== Aedes aegypti Uncharacterized protein (5577561) ==

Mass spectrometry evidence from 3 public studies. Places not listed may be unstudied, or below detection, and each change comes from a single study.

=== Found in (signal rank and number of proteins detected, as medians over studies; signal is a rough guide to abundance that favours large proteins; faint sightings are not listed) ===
embryo (Aedes aegypti with Wolbachia pipientis)	#120 of 1000 (1 study)
testis (Aedes aegypti with Wolbachia pipientis)	#590 of 2400 (1 study)
midgut	#1100 of 2900 (1 study)
Aag-2 cells	#960 of 1400 (1 study)

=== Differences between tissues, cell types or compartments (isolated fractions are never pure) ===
early embryo vs testis — Aedes aegypti — 2.5x higher (n=3)